Carbonic anhydrase (CA2) in Macaca mulatta

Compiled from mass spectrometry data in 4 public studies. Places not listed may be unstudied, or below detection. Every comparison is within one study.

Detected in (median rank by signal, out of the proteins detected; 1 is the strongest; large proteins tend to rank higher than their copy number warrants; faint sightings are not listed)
kidney — rank 130 of 5900 (1 study)
lung — rank 250 of 6200 (1 study)
primary visual cortex — rank 170 of 1200 (1 study)
skin of back — rank 400 of 5300 (1 study)
seminal plasma — rank 260 of 1600 (1 study)
cecum — rank 520 of 6500 (1 study)
entorhinal cortex — rank 260 of 1300 (1 study)
ileocecum — rank 550 of 5300 (1 study)
hippocampus — rank 690 of 5800 (1 study)
dorsolateral prefrontal cortex — rank 330 of 1100 (1 study)
aortic arch — rank 920 of 4800 (1 study)

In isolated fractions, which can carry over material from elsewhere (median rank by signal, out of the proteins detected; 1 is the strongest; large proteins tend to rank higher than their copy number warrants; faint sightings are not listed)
lens nucleus, water-soluble fraction — rank 39 of 180 (1 study)
lens nucleus, water-insoluble fraction — rank 54 of 270 (1 study)